Title: ZNF117, Zinc finger protein 117 in Homo sapiens

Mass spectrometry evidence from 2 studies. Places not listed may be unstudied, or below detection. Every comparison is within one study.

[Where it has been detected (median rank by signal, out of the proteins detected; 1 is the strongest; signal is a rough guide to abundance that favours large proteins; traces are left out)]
• MAST109 cells; no. 3800 of 8700 (1 study)
• Mast97 cells; no. 4700 of 8700 (1 study)
• KCNR cells; no. 5100 of 8700 (1 study)
• SH-SY5Y cells; no. 5200 of 8700 (1 study)

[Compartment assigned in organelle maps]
• nucleus; NCI-H1975 cells, NCI-H2009 cells